# PF3D7_1411400, Plastid replication-repair enzyme, Plasmodium falciparum [Q8ILY1]

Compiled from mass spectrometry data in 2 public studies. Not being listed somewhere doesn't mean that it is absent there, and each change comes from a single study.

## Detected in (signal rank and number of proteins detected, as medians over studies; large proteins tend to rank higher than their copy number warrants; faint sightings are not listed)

• cultured cells  rank 1600 of 4100 (1 study)
• gametocytes  rank 3000 of 4700 (1 study)

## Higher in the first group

• Plasmodium falciparum gametocytes in cultured human red blood cells | GD1 knockout vs wild type, day 3 | 2.3× (n=5)
• Plasmodium falciparum gametocytes in cultured human red blood cells | GD1 knockout vs wild type, day 5 | 2.3× (n=5)

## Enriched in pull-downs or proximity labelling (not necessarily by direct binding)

• streptavidin pull-downs from Plasmodium falciparum 3D7 blood-stage parasites expressing 2xFKBP-PfVAP and FRB-miniTurbo | rapalog-induced miniTurbo recruitment to PfVAP vs no rapalog | 2.4× (n=3)